PG 35:1

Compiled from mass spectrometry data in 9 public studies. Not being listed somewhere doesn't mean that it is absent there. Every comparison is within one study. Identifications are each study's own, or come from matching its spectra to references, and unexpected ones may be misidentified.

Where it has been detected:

- skeletal muscle (Mus musculus); 2 studies
- heart (Mus musculus); 2 studies
- Huh7 cells (Homo sapiens); 1 study
- skeletal muscle (Homo sapiens); 1 study
- muscle (Homo sapiens); 1 study
- epididymal adipose tissue (Mus musculus); 1 study
- cerebral cortex (Mus musculus); 1 study
- liver (Mus musculus); 1 study
- colon (Rattus norvegicus); 1 study
- intestinal neoplasm (Rattus norvegicus); 1 study

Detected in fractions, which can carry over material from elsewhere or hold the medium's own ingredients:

- gastrocnemius muscle, mitochondria (Rattus norvegicus); 1 study

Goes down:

- cerebral cortex of male C57BL/6J mice | aged (112 weeks) vs young (8 weeks) | 3.4-fold (n=5)